## ANKLE2 Ankyrin repeat and LEM domain containing 2 in Chlorocebus sabaeus

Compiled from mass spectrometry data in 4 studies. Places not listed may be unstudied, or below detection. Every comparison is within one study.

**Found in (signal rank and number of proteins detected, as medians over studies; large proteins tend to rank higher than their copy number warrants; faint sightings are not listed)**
Vero E6 cells — #940 of 5100 (2 studies, 200 to 1700)
Vero E6 cells (Chlorocebus sabaeus with Severe acute respiratory syndrome coronavirus 2) — #1500 of 4400 (3 studies, 310 to 2200)
COS-7 cells — #2700 of 7900 (1 study)